== SPTBN2 – Spectrin beta chain in Macaca fascicularis ==

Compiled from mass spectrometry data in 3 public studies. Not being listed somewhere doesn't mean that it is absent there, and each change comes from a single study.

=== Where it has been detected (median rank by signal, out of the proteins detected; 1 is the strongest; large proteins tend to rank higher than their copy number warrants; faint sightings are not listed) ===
cerebral cortex  #2800 of 5300 (1 study)
liver  #2500 of 4300 (1 study)
spinal cord  #3500 of 5200 (1 study)

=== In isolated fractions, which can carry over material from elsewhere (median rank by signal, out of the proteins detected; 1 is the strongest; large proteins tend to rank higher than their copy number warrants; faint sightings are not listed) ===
cerebral cortex, synaptosomes  #1100 of 7900 (1 study)